# Bifunctional nuclease 2 (BBD2) in Arabidopsis thaliana

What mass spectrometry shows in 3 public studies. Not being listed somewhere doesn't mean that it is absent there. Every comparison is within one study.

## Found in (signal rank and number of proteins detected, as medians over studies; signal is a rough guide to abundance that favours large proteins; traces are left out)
* seed	#5400 of 7800 (1 study)

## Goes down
* ciaf1-1 mutant vs wild type Col-0 [leaves of mature rosette of Arabidopsis thaliana]: 1.3-fold (n=2)
* 150 mM NaCl for 2 days vs untreated, in Col-0 [seedlings of Arabidopsis thaliana Col-0]: 2-fold (n=3)